## elpc-3 Elongator complex protein 3 in Caenorhabditis elegans

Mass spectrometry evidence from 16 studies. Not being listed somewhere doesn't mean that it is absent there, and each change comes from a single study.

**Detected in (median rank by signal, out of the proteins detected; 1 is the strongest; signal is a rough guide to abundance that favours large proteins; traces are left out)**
* L4 larva; no. 1600 of 6000 (1 study)
* embryo; no. 1000 of 1900 (1 study)
* whole animal; no. 2200 of 5500 (2 studies, 2100 to 2300)
* whole organism; no. 2100 of 4500 (3 studies, 2000 to 2700)
* whole body; no. 2500 of 5200 (6 studies, 2100 to 3300)
* gonad; no. 1900 of 2700 (1 study)
* young adult; no. 3100 of 5200 (2 studies, 2700 to 3500)

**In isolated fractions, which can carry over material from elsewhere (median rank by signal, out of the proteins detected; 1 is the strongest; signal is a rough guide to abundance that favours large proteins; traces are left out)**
* L4 larva, mitochondria; no. 1200 of 5900 (1 study)

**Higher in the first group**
* ncl-1 RNAi vs control RNAi at adult day 12, in whole adult Caenorhabditis elegans worms fed E. coli HT115: 1.5x (n=5)

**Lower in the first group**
* day 5 vs day 1 of adulthood, wild type, in whole adult C. elegans worms: 2.1x (n=4)

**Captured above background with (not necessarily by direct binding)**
* Sip1 pull-down vs pre-immune serum control, at 20 °C, in antiserum co-immunoprecipitations from lysate of mixed-stage Caenorhabditis elegans worms: quantified only in Sip1 20 °C (n=3)

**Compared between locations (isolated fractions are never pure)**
* gonad vs intestine, tissue pooled from five worms, in Caenorhabditis elegans: 13x higher (n=4)